== gamma-Glutamyl-gamma-aminobutyric acid ==

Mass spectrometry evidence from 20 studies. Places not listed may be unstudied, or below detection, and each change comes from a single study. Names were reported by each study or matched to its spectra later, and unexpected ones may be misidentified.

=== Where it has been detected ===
• blood plasma (Homo sapiens); 4 studies
• liver (Mus musculus); 2 studies
• spleen (Mus musculus); 2 studies
• bone marrow-derived macrophages (Mus musculus); 2 studies
• cultured cells (Escherichia coli); 1 study
• NCI/ADR-RES cells (Homo sapiens); 1 study
• red blood cells (Homo sapiens); 1 study
• induced neurons (Homo sapiens); 1 study
• cerebrospinal fluid (Homo sapiens); 1 study
• blood serum (Homo sapiens); 1 study
• MDA-MB-453 cells (Homo sapiens); 1 study
• blood (Homo sapiens); 1 study
• macrophages (Mus musculus); 1 study
• macrophages (Mus musculus with Homo sapiens); 1 study
• peritoneal macrophages (Mus musculus); 1 study
• red blood cells (Mus musculus); 1 study
• feces (Mus musculus); 1 study
• kidney (Mus musculus); 1 study
• duodenum (Mus musculus); 1 study
• brain (Mus musculus); 1 study
• colon (Mus musculus); 1 study
• lung (Mus musculus); 1 study
• skeletal muscle (tibialis anterior) (Mus musculus); 1 study
• skeletal muscle (upper arm) (Mus musculus); 1 study
• 4T1 cells (Mus musculus); 1 study
• blood CD8+ T cells (Mus musculus); 1 study
• spleen and lymph node CD8+ T cells (Mus musculus); 1 study
• hippocampus (Mus musculus); 1 study
• bone marrow-derived macrophages (Mus musculus with Escherichia coli); 1 study
• liver (Rattus norvegicus); 1 study
• feces (microbial community with Mus musculus); 1 study

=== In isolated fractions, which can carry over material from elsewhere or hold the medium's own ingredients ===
• induced neural stem cells, culture medium (Homo sapiens); 1 study
• culture medium (Homo sapiens); 1 study

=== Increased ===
• progressive multiple sclerosis vs age-matched control — conditioned culture medium of human directly induced neural stem cells derived from fibroblasts — 1.6× (n=3)
• Berkeley sickle cell model vs wild type — liver of aged mice vs liver of aged C57BL/6 mice — 1.6× (n=8)
• 11 Gy irradiation vs not irradiated, after iron dextran infusion — red blood cells of mice — 1.8× (n=5)
• 7 Gy irradiation vs not irradiated, both saline-infused — spleen of mice — 1.8× (n=4)
• Berkeley sickle cell disease model vs wild type — spleen of aged C57BL/6 mice — 1.7× (n=8)
• HbbTh3/+ beta-thalassemia model vs wild type — spleen of aged C57BL/6 mice — 1.9× (n=9)

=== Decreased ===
• 8 Gy irradiation vs not irradiated, both after saline infusion — stool of mice — 1.9× (n=4)